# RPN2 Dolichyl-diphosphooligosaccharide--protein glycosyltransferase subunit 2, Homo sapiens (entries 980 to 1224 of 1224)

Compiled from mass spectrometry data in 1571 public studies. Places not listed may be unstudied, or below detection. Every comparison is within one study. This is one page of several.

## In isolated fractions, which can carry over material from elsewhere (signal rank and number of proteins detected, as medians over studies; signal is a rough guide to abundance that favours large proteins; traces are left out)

- DOK cells, migrasomes [#220 of 2300 (1 study)]
- IMR-90 cells, soluble fraction [#400 of 7100 (1 study)]
- pancreatic cancer cell lines, culture medium [#200 of 1800 (1 study)]
- SH-SY5Y cells, cell surface [#230 of 2300 (1 study)]
- MOLM-13 cells, mitochondria [#220 of 2100 (1 study)]
- NCCIT cells, membranes [#280 of 3400 (1 study)]
- fibroblasts, nucleus [#400 of 6600 (1 study)]
- ARH-77 cells, cell surface [#250 of 2500 (1 study)]
- HEK293 cells, exported nanoparticle-condensate complexes [#260 of 2500 (1 study)]
- foreskin fibroblasts, cytoplasm [#390 of 5900 (1 study)]
- Huh7 cells, polysomes (Homo sapiens with Zika virus) [#160 of 960 (1 study)]
- HEK293T cells, gel filtration complex fractions [#200 of 1500 (1 study)]
- HEK293T cells, mitochondria [#280 of 2800 (3 studies, 40 to 680)]
- MDA-MB-231 cells, mitochondria [#240 of 2100 (1 study)]
- SUM159PT cells, lipid droplets [#130 of 620 (1 study)]
- RS4;11 cells, cell surface [#270 of 2600 (1 study)]
- vascular smooth muscle cells, extracellular matrix [#120 of 480 (1 study)]
- fibroblasts, nucleus (Homo sapiens with Murine respirovirus) [#430 of 6600 (1 study)]
- KG-1a cells, SMA-resistant membranes [#280 of 2700 (1 study)]
- Huh7 cells, polysomes [#170 of 990 (1 study)]
- HEK293 cells, soluble fraction [#360 of 4300 (1 study)]
- carotid atherosclerotic plaque, extracellular vesicles [#180 of 1100 (1 study)]
- retina, RIPA buffer extract [#370 of 4600 (1 study)]
- EBV B lymphoblastoid cells, cell surface [#290 of 2700 (1 study)]
- SH-SY5Y cells, mitochondria [#300 of 3000 (1 study)]
- Huh7 cells, polysomes (Homo sapiens with Poliovirus) [#170 of 990 (1 study)]
- lung, extracellular vesicles [#240 of 1800 (1 study)]
- Huh7 cells, cytoplasm [#420 of 5700 (1 study)]
- P493-6 cells, membranes [#290 of 2700 (1 study)]
- HEK293T cells, microsomes [#440 of 6400 (1 study)]
- Huh7 cells, polysomes (Homo sapiens with Dengue virus) [#170 of 880 (1 study)]
- MDA-MB-231 cells, membranes [#370 of 4300 (1 study)]
- trophectoderm stem cells, extracellular vesicles [#280 of 2300 (1 study)]
- naive pluripotent stem cells, chromatin [#440 of 5600 (1 study)]
- omentum, extracellular matrix [#160 of 730 (1 study)]
- stromal vascular fraction, extracellular vesicles [#120 of 390 (1 study)]
- HL-60 cells, SMA-resistant membranes [#220 of 1400 (1 study)]
- kidney organoids, extracellular matrix [#360 of 3500 (1 study)]
- melanoma cells, 40S ribosomal subunits [#130 of 460 (1 study)]
- MCF7 cells, membrane and organelle fraction [#280 of 1800 (1 study)]
- K562 cells, lysosomes [#410 of 3700 (1 study)]
- K562 cells, NP-40-soluble fraction [#490 of 5400 (1 study)]
- ascites, extracellular vesicles [#260 of 1500 (1 study)]
- N/TERT keratinocytes, cell surface [#370 of 2800 (1 study)]
- ARPE-19 cells, early endosomes [#360 of 2600 (1 study)]
- SEM cells, cell surface [#350 of 2400 (1 study)]
- HEK293F cells, cytoplasm [#560 of 5700 (1 study)]
- brain microvascular endothelial cells, extracellular vesicles [#400 of 2900 (1 study)]
- skin, soluble ECM extract [#200 of 700 (1 study)]
- substantia nigra pars compacta, neuromelanin granules [#260 of 1200 (1 study)]
- REH cells, cell surface [#360 of 2300 (1 study)]
- vascular smooth muscle cells, extracellular vesicles [#470 of 3900 (1 study)]
- HEK293 cells, chromatin [#510 of 4500 (1 study)]
- BJ fibroblasts, protein aggregates [#300 of 1500 (1 study)]
- lung, insoluble fraction [#300 of 1400 (1 study)]
- liver, RIPA-soluble fraction [#380 of 2200 (1 study)]
- KE-37 cells, centrosomes [#440 of 3000 (1 study)]
- MDA-MB-231 cells, extracellular vesicles [#310 of 1500 (2 studies, 200 to 420)]
- HEK293 cells, polysome fractions 9-10 [#430 of 2900 (1 study)]
- plasma cells, cell surface [#480 of 3500 (1 study)]
- HL-60 cells, nucleus [#350 of 1900 (1 study)]
- PC-3 cells, extracellular vesicles [#490 of 3600 (1 study)]
- lung, soluble fraction [#400 of 2300 (1 study)]
- HEK293F cells, sucrose cushion pellet [#370 of 2000 (1 study)]
- MCF-7 cells, extracellular vesicles [#340 of 1500 (2 studies, 160 to 510)]
- HEK293F cells, nucleus [#640 of 5100 (1 study)]
- mammary epithelial cells, ribosomes [#260 of 880 (1 study)]
- BLaER1 cells, chromatin [#620 of 4800 (1 study)]
- MIA PaCa-2 cells, cell surface [#330 of 1300 (1 study)]
- MDA-MB-231 cells, nucleus [#630 of 4600 (1 study)]
- brain white matter, myelin [#630 of 4600 (1 study)]
- 16HBE14o- cells, microvesicles (Homo sapiens with Mycobacteroides abscessus) [#630 of 4500 (1 study)]
- U2OS cells, nucleus [#460 of 2300 (2 studies, 420 to 500)]
- HT-1197 cells, amyloid fraction [#370 of 1500 (1 study)]
- A549 cells, nucleus [#380 of 1500 (1 study)]
- HAP1 cells, nucleus [#440 of 2100 (1 study)]
- SiHa cells, cytoplasm [#460 of 2200 (1 study)]
- Jurkat cells, nucleus [#440 of 1900 (1 study)]
- HEK293 cells, nucleoplasm [#620 of 3700 (2 studies, 570 to 670)]
- appendix, lysosome-enriched fraction [#470 of 2100 (1 study)]
- H1299 cells, nuclear inclusions [#610 of 3300 (1 study)]
- skin, cellular extract [#410 of 1500 (1 study)]
- pancreatic stellate cells, cell surface [#450 of 1800 (1 study)]
- U2OS cells, microtubule-enriched residue [#580 of 2800 (1 study)]
- foreskin fibroblasts, nucleus [#730 of 4500 (1 study)]
- MIA PaCa-2 cells, membranes [#530 of 2300 (1 study)]
- brain microvessels, microvessels [#450 of 1600 (1 study)]
- fetal cortex cerebroids, cellular CHAPS-soluble fraction [#600 of 2700 (1 study)]
- K562 cells, mitochondria soluble fraction [#550 of 2200 (1 study)]
- LNCaP cells, extracellular vesicles [#730 of 3800 (1 study)]
- C-33 A cells, cytoplasm [#570 of 2300 (1 study)]
- U2OS cells, chromatin [#800 of 4400 (2 studies, 560 to 1100)]
- Jurkat cells, extracellular vesicles [#830 of 4600 (1 study)]
- Caco-2 cells, culture medium [#550 of 2000 (1 study)]
- T128 cells, cell surface [#640 of 2800 (1 study)]
- breast adipose tissue, extracellular vesicles [#610 of 2300 (1 study)]
- SU-DHL-5 cells, chromatin [#770 of 3400 (1 study)]
- apoptotic bodies, extracellular vesicles [#640 of 2200 (1 study)]
- HIPEC cells, extracellular vesicles (Homo sapiens with Human betaherpesvirus 5) [#650 of 2300 (1 study)]
- spinal cord, synaptoneurosomes [#1000 of 5500 (1 study)]
- MDA-MB-231 cells, cytosol [#900 of 4200 (1 study)]
- HIPEC cells, extracellular vesicles [#660 of 2200 (1 study)]
- PANC-1 cells, extracellular vesicles [#730 of 2500 (1 study)]
- MOLM-14 cells, extracellular vesicles [#820 of 2800 (1 study)]
- K562 cells, lysosomal insoluble fraction [#930 of 3600 (1 study)]
- iPSC-derived astrocytes, extracellular vesicles (Homo sapiens with JC polyomavirus) [#980 of 3600 (1 study)]
- HEK293T cells, extracellular vesicles [#1100 of 4200 (1 study)]
- angular gyrus, Sarkosyl-soluble fraction [#1100 of 4000 (1 study)]
- HBEC34-KT cells, culture medium [#1300 of 5000 (1 study)]

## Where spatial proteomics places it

- endoplasmic reticulum [MRC-5 cells, fibroblasts, HFFF2 cells, U2OS cells, liver, HEK293 cells, SGBS adipocytes, CFBE41o- cells, A549 cells]

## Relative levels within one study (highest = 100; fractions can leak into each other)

- PC-3 cells 100, RERF-LC-KJ cells 43, ABC-1 cells 19
- fractions of HEK293 cells: crude membranes 100, plasma membrane 33, whole 23, cytosol 4
- hepatocytes 100, hepatic stellate cells 53, Kupffer cells 44, liver sinusoidal endothelial cells 25
- foreskin fibroblasts 100, induced pluripotent stem cells 57, embryoid bodies 45
- BV-173 cells cell surface 100, TOM-1 cells cell surface 96, KOPN-8 cells cell surface 89, BEL-1 cells cell surface 87, down to SEM cells cell surface 45
- HL-60 cells 100, ME-1 cells 79, THP-1 cells 74, Mono-Mac-6 cells 66, down to RS4;11 cells 23
- RPMI-7951 cells 100, SK-MEL-3 cells 95, SH-4 cells 55, SK-MEL-1 cells 53, down to A375 cells 34
- SU.86.86 cells 100, TT cells 64, KYSE-270 cells 50, COR-L24 cells 43
- AsPC-1 cells 100, Hs 766T cells 80, PL45 cells 75, MIA PaCa-2 cells 21
- fractions of trophectoderm stem cells: nanovesicles 100, whole 60, extracellular vesicles 42
- PLC/PRF/5 cells 100, HepG2 cells 90, SNU-387 cells 85, Huh7 cells 81, down to PH5CH hepatocytes 30
- MM.1S cells extracellular vesicles 100, H929 cells extracellular vesicles 77, U266 cells extracellular vesicles 32
- HPAC cells 100, PANC-1 cells 61, AsPC-1 cells 60, Panc 10.05 cells 37, down to SW1990 cells 17
- PLC/PRF/5 cells 100, HepG2 cells 90, SNU-387 cells 85, Huh7 cells 81, down to PH5CM-LTb1 cells 28
- KURAMOCHI cells 100, JHOC-5 cells 78, IGROV1 cells 69, CaOV3 cells 64, down to OVSAHO cells 47
- BT-549 cells 100, MCF10A cells 88, MDA-MB-231 cells 45
- fractions of HEK293T cells: REEP5-positive ER membrane vesicles 100, microsomes 7, whole 4
- fractions of HEK293T cells: SEC61b-positive ER membrane vesicles 100, microsomes 11, whole 5
- fractions of MDA-MB-231 cells: motile vesicles 100, large extracellular vesicles 99, blebbisomes 65, small extracellular vesicles 3

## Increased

- human 1BR3-hTERT immortalized fibroblasts; 6 Gy irradiation (48 h) vs untreated, in PBRM1 knockout cells: 1.3× (n=2)
- human A549 lung carcinoma cells (lysate); actinomycin D + nutlin-3a vs untreated: 6× (n=3)
- human A673 Ewing sarcoma cells; 3D culture vs 2D adherent culture, control shGFP cells: 1.4× (n=3)
- ascending colon biopsies from pediatric patients; ulcerative colitis affected area vs control: 1.7× (n=30)
- primary B cells isolated from human peripheral blood and cultured; EBV infection (28 days) vs uninfected: 1.4× (n=3)
- human bone marrow-derived mesenchymal stromal cells expanded in culture; adipogenic differentiation (14 days) vs undifferentiated: 1.8× (n=5)
- extracellular vesicles released by primary human brain microvascular endothelial cells grown in culture; 50 µM morphine (24 h) vs untreated: 2.1× (n=3)
- extracellular vesicles isolated from the interstitium of human colon tissue; colon tumour vs non-tumour mucosa: 1.6× (n=10)
- cultured human cells; STM METTL3 inhibitor vs DMSO: 1.3× (n=4)
- esophageal biopsies from humans; Barrett's esophagus vs normal esophagus: 2.3× (n=5)
- human HEK293T cells; MG132 vs DMSO in complete medium: 2.9× (n=4)
- human HEK293T cells; MG132 vs DMSO in cysteine-free medium: 3× (n=4)
- human induced pluripotent stem cells undergoing hepatogenic differentiation; day 12 of HC3X differentiation vs day 0 undifferentiated: 1.8× (n=4)
- human induced pluripotent stem cells undergoing hepatogenic differentiation; day 20 of HC3X differentiation vs day 0 undifferentiated: 1.7× (n=4)
- human HT-1080 fibrosarcoma cells; RSL3 vs vehicle (DMSO): 1.4× (n=3)
- day-12 induced neurons derived from human H9 embryonic stem cells; ATG12 knockout vs wild type: 1.6× (n=3)
- day-12 induced neurons derived from human H9 embryonic stem cells; Torin vs untreated, in quintuple ER-phagy receptor knockout: 1.8× (n=3)
- infrarenal abdominal aorta tissue from human adults; aneurysm tissue without thrombus vs control aorta: 1.8× (n=5)
- small extracellular vesicles from the supernatant of human iPSC-derived astrocytes; JC polyomavirus infection (day 28) vs mock infection: 1.9× (n=4)
- human iPSC-derived cardiomyocytes; day 60 vs day 5 of maturation, cTnC D65A mutant: 2.2× (n=3)
- human induced pluripotent stem cells differentiated into keratinocytes in culture; day 17 of differentiation vs day 0: 1.7× (n=5)
- human Ff-I01 iPSCs differentiated into hepatocyte-like cells in 2D culture; day 4 of differentiation vs day 0 iPSCs: 2.7× (n=2)
- human Ff-I01 iPSCs differentiated into hepatocyte-like cells in 2D culture; day 7 of differentiation vs day 0 iPSCs: 2.5× (n=3)
- human Ff-I01 iPSCs differentiated into hepatocyte-like cells in 2D culture; day 9 of differentiation vs day 0 iPSCs: 2× (n=3)
- human Ff-I01 iPSCs differentiated into hepatocyte-like cells in 2D culture; day 11 of differentiation vs day 0 iPSCs: 3× (n=3); this study has 3 more such comparisons
- immortalized human KM155C25 skeletal muscle satellite cells; differentiation day 3 (72 h) vs proliferating myoblasts (day -1): 1.4× (n=3)
- immortalized human KM155C25 skeletal muscle satellite cells; differentiation day 4 (96 h) vs proliferating myoblasts (day -1): 1.5× (n=3)
- fresh-frozen tumour tissue from patients with liver or bile duct cancers; hepatocellular carcinoma vs intrahepatic cholangiocarcinoma on normal liver: 2.5× (n=6)
- human LNCaP cells; compound T (48 h) vs DMSO: 1.8× (n=3)
- airway cells laser-microdissected from human lung tissue sections; fibrotic uninvolved airways vs non-fibrotic control airways: 2.9× (n=6)
- airway cells laser-microdissected from human lung tissue sections; fibrotic honeycomb airways vs non-fibrotic control airways: 4.2× (n=6)
- human MCF10A cells; TGF-β1 (10 days) vs untreated: 1.3× (n=2)
- human MDA-MB-231 breast cancer cells; palbociclib (7 days) vs DMSO, in serum-containing medium: 1.4× (n=2)
- human MDA-MB-231 breast cancer cells; palbociclib (7 days) vs DMSO, serum-free medium for the last 24 h: 1.4× (n=3)
- pancreatic cells differentiated in vitro from human embryonic stem cell line HUES8; day 59 duct-like organoids vs day 13 pancreatic progenitors: 1.4× (n=3)
- human PaTu-8988T pancreatic cancer cells; 5 uM brequinar (24 h) vs DMSO: 1.4× (n=3)
- human ReNcell neural stem cells differentiated into neurons; day 18 vs day 0 of neuronal induction, 3D culture: 1.3× (n=2)
- in vitro differentiated human SGBS adipocytes; 10 µM TBBPA vs DMSO (8 days): 1.6× (n=4)
- human SH-SY5Y neuroblastoma cells; retinoic acid in 10% FBS for 6 days vs undifferentiated: 2.7× (n=3)
- human SH-SY5Y neuroblastoma cells; retinoic acid then retinoic acid plus TPA in 10% FBS for 6 days vs undifferentiated: 2× (n=3)
- full-thickness skin biopsies from leg wounds of healthy older adults; 7 days after wounding vs 1 day after wounding: 1.3× (n=14)
- human wild-type THP-1 cells; PMA (24 h) vs untreated: 1.5× (n=4)
- culture supernatant of human THP-1 cells; TNF plus cycloheximide (4 h) vs before treatment: 4.1× (n=4)
- culture supernatant of human THP-1 cells; TNF plus cycloheximide (24 h) vs before treatment: 6× (n=4)
- PMA-differentiated human THP-1 macrophages vs human THP-1 cells; PMA-differentiated M0 macrophages vs undifferentiated THP-1 monocytes: 1.7× (n=3)
- human U1 promonocytic cells latently infected with HIV-1; DON plus prostratin vs untreated: 1.3× (n=3)
- human U937 promonocytic cells; DON vs untreated: 1.6× (n=3)
- human U937 promonocytic cells; DON plus prostratin vs untreated: 1.6× (n=3)
- urothelial bladder cancer tissue from patients; stage T1 grade 2-3 vs stage Ta grade 1 tumours: 3.2× (n=6)
- urothelial bladder cancer tissue from patients; stage T2-T3 grade 3 vs stage Ta grade 1 tumours: 3.7× (n=6)
- tissue-engineered human veins; reconditioning with whole blood vs decellularized: 1.5× (n=15)

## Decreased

- primary human brain astrocytes cultured from healthy cortical tissue; SARS-CoV-2 infection vs mock: 1.4× (n=3)
- primary human brain astrocytes cultured from healthy cortical tissue; HIV-1 and SARS-CoV-2 co-infection vs mock: 1.4× (n=3)
- human cerebral organoids derived from stem cells; day 43 vs day 0 of differentiation: 1.3× (n=4)
- human cerebral organoids derived from stem cells; day 70 vs day 0 of differentiation: 1.5× (n=4)
- human cerebral organoids derived from stem cells; day 120 vs day 0 of differentiation: 1.5× (n=4)
- microdissected parenchymal regions of pancreas from pancreatic ductal adenocarcinoma patients; neoplastic parenchyma vs histologically healthy acinar parenchyma: 3.1× (n=9)
- urea-soluble insoluble fraction of human HEK293 cells transfected with huntingtin exon 1 constructs; Httex1 72Q-GFP vs GFP alone: 1.6× (n=3)
- lysosomes purified from human HEK293T cells; LYSET knockout vs wild type: 2.5× (n=3)
- human HT-29 colorectal adenocarcinoma cells; 25 µM mitragynine (24 h) vs DMSO vehicle: 2.2× (n=5)
- human HT-29 colorectal adenocarcinoma cells; 50 µM mitragynine (24 h) vs DMSO vehicle: 2.1× (n=5)
- H9 human embryonic stem cells differentiating into induced neurons by NGN2 induction; day 6 vs day 0 of neuronal differentiation: 1.3× (n=2)
- human iPSC-derived NGN2-induced glial-free excitatory neurons (igNeurons) differentiated from iPSCs; day 40 neurons vs undifferentiated iPSCs: 2.2× (n=3)
- human induced pluripotent stem cells 201B7 vs human dermal fibroblasts HDF1388 in culture; iPSC 201B7 vs parental dermal fibroblasts: 1.6× (n=3)
- human JeKo-1 mantle cell lymphoma cells with CRISPR activation; RNF19B activation vs non-targeting control, both after CTL019 CAR-T cells: 1.6× (n=3)
- human JMSU1 bladder cancer cells; erdafitinib-resistant vs parental: 1.7× (n=3)
- human K029A melanoma cells; chronic BRAF-inhibitor resistant vs parental, both DMSO-treated: 1.5× (n=3)
- kidney organoids differentiated from human induced pluripotent stem cells; day 34 vs day 22 of differentiation: 1.7× (n=3)
- human MDA-MB-231 breast cancer cells vs human MCF-10A breast epithelial cells; MDA-MB-231 triple-negative breast cancer cells vs non-tumorigenic MCF-10A cells: 2× (n=9)
- WHO grade I meningioma tumour tissue from patients; formalin-fixed paraffin-embedded vs fresh frozen preservation: 2.3× (n=8)
- formalin-fixed paraffin-embedded pancreas tissue from people; acinar cell carcinoma vs normal: 2.6× (n=9)
- formalin-fixed paraffin-embedded pancreas tissue from people; pancreatoblastoma vs normal: 3.9× (n=9)
- formalin-fixed paraffin-embedded pancreas tissue from people; pancreatic ductal adenocarcinoma vs normal: 3.7× (n=9)
- formalin-fixed paraffin-embedded pancreas tissue from people; pancreatoblastoma vs acinar cell carcinoma: 1.6× (n=10)
- human SH-SY5Y neuroblastoma cells; differentiated vs undifferentiated, wild type: 1.8× (n=3)
- human SKOV3-IP1 ovarian cancer cells; 500 nM decitabine vs untreated: 1.8× (n=3)
- sonicate fluid from arthroplasty components removed at revision surgery from people; periprosthetic joint infection vs non-infectious arthroplasty failure: 2.1× (n=24)
- extracellular vesicles from human U266 multiple myeloma cells vs extracellular vesicles from human MM.1s multiple myeloma cells; U266 EVs vs MM.1s EVs: 3× (n=3)
- decalcified lumbar vertebral cancellous bone from human cadavers; osteoblastic vs osteolytic prostate cancer bone metastasis: 1.6× (n=14)

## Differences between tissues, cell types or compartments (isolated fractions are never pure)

- Homo sapiens extracellular vesicles; adipocyte-fraction EVs vs stromal vascular fraction EVs: 1.9× higher (n=11)
- extracellular vesicles isolated by density gradient from postmortem brain tissue of individuals with Alzheimer's disease; density fraction 4 (endo-lysosomal-enriched EVs) vs fraction 1 (plasma membrane-enriched EVs): 2.3× higher (n=8)
- extracellular vesicles isolated by density gradient from postmortem brain tissue of individuals with Alzheimer's disease; density fraction 7 (mitochondria-enriched EVs) vs fraction 4 (endo-lysosomal-enriched EVs): 2.2× higher (n=8)
- extracellular vesicles isolated by density gradient from postmortem brain tissue of individuals with Alzheimer's disease; density fraction 8 vs fraction 1: 2× higher (n=5)
- Homo sapiens CD4+ T cells; membrane/organelle fraction vs cytosol, resting cells: 3.4× higher (n=3)
- cortical brain tissue of healthy adult humans; isolated cerebral vessels vs bulk cortical tissue: 7.1× higher (n=4)
- Homo sapiens; embryonic stem cells vs foreskin fibroblasts: 1.9× lower (n=3)
- Homo sapiens; fibroblasts vs embryonic stem cells: 1.9× higher (n=3)
- laser-capture microdissected formalin-fixed lung tissue from humans; fibroblastic foci vs IPF alveoli: 2.3× higher (n=12)
- Homo sapiens; fibroblasts vs iPSCs: 1.8× higher (n=3)
- Homo sapiens foreskin fibroblasts; nuclear vs cytoplasmic fraction, mock-infected: 1.5× lower (n=3)
- Homo sapiens HBMEC/ciB cells; plasma membrane vs crude membrane in HBMEC/ciB cells: 1.7× lower (n=3)
- Homo sapiens hCMEC/D3 cells; plasma membrane vs crude membrane in hCMEC/D3 cells: 1.6× lower (n=3)
- human HEK293T cells expressing cleavable epitope-tagged REEP5; microsomes vs cell lysate: 1.7× higher (n=3)
- human HEK293T cells expressing cleavable epitope-tagged SEC61b; microsomes vs cell lysate: 2.2× higher (n=3)
- Homo sapiens; hepatic stellate cells vs hepatocytes: 1.8× lower (n=3)
- Homo sapiens; HepG2 cells vs PH5CH hepatocytes: 2.9× higher (n=3)
- Homo sapiens; Huh-7 Lunet hepatoma cells vs HEK293 cells: 2.6× higher (n=4)
- Homo sapiens iPSC-derived cortical neurons; neurites vs somata, wild-type ZNF804A: 1.7× lower (n=5)
- extracellular vesicles from conditioned medium of human Jurkat cells; 100,000 g pellet vs 10,000 g pellet: 1.7× lower (n=3)
- Homo sapiens; KURAMOCHI vs OVSAHO cells: 2.1× higher (n=6)
- Homo sapiens; KURAMOCHI vs NIHOVCAR3 cells: 1.6× higher (n=6)
- Homo sapiens; KURAMOCHI vs CAOV3 cells: 1.5× higher (n=6)
- Homo sapiens; liver sinusoidal endothelial cells vs hepatocytes: 3.7× lower (n=3)
- Homo sapiens; low-density vs normal-density neutrophils, both from G-CSF-treated donors: 1.6× higher (n=6)
- Homo sapiens; MCF-7 vs HEK293 cells: 1.7× higher (n=3)
- extracellular vesicles from human MDA-MB-231 breast cancer cells; MoVes vs small EVs: 39× higher (n=3)
- Homo sapiens; monocytes vs CD8+ T cells: 2.1× higher (n=4)
- human neural stem cells; nucleus vs cytosol: 1.6× higher (n=4)
- Homo sapiens; islets vs exocrine tissue, non-pregnant: 2.4× lower (n=6)
- Homo sapiens; PC3 vs 22RV1 cells, both vehicle controls in full medium: 2.3× higher (n=2)
- Homo sapiens; RKO cells vs iPSCs: 1.6× higher (n=3)
- human SW480 colorectal cancer cells; small extracellular vesicles vs cell lysate: quantified only in SW480 lysate (n=3)
- human SW480 colorectal cancer cells; small membrane-bound remnants vs cell lysate: 2.3× lower (n=3)
- human SW620 colorectal cancer cells; large extracellular vesicles vs cell lysate: 5.2× lower (n=3)
- Homo sapiens; whole adipose tissue vs stromal vascular fraction: 1.8× lower (n=7)

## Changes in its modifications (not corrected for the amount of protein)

- K627 acetylation (P04844): human HAP1 cells; MS-275 (3 µM, 24 h) vs untreated: 1.4× higher (n=3)